Danio rerio glipr2l (Golgi-associated plant pathogenesis-related protein 1)

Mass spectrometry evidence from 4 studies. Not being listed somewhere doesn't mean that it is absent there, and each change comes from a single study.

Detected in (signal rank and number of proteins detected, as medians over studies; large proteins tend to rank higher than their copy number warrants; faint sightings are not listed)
  medulla oblongata | #270 of 580 (1 study)
  tectum and habenula | #360 of 720 (1 study)
  embryo | #1000 of 3800 (1 study)
  PAC2 cells | #1700 of 6400 (1 study)

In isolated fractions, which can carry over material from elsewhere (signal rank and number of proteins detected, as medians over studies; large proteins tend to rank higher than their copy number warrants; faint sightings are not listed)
  brain, myelin | #81 of 480 (1 study)

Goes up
  day 14 (stationary phase) vs day 8 (exponential phase) [zebrafish PAC2 embryonic cell line cultured cells]: 1.7× (n=4)